## Blue-native band 2 of Arabidopsis thylakoids: kea3-1 complemented with KEA3.2-GFP versus kea3-1

KEA3 is a thylakoid K+/H+ antiporter that releases protons from the lumen and so limits pH-dependent photoprotection. Thylakoids from the kea3-1 T-DNA mutant and from the mutant complemented with GFP-tagged KEA3.2 under its own promoter were solubilized with a mild detergent and separated by blue-native gel electrophoresis; one band was analysed by mass spectrometry.

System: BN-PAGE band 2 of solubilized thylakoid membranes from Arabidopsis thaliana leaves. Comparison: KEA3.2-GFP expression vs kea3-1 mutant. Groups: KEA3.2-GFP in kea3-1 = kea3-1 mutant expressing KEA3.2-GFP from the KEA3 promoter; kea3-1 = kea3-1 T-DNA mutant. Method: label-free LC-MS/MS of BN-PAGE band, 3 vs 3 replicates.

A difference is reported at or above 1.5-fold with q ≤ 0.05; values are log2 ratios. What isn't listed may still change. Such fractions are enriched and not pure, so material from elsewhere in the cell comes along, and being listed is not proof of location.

Of 401 proteins tested, 5 were higher and none lower in “KEA3.2-GFP in kea3-1” than in “kea3-1”.

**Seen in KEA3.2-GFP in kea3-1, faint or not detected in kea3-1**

| gene name | description | replicates detected |
| --- | --- | --- |
| KEA3 | K(+) efflux antiporter 3, chloroplastic | 3/3 |
| At2g44870 | Expressed protein | 3/3 |
| BAS1 | 2-Cys peroxiredoxin BAS1, chloroplastic | 3/3 |
| TATA | Sec-independent protein translocase protein TATA, chloroplastic | 3/3 |
| At4g31560 | high chlorophyll fluorescence 153 | 3/3 |

Besides KEA3 itself, the 2-Cys peroxiredoxin BAS1, the Tat translocase subunit TATA, HCF153 and an unnamed protein are detected only in the complemented line. These are presence-or-absence calls for low-abundance proteins in a gel band, so they may reflect detection near the limit rather than genuine co-migration with KEA3.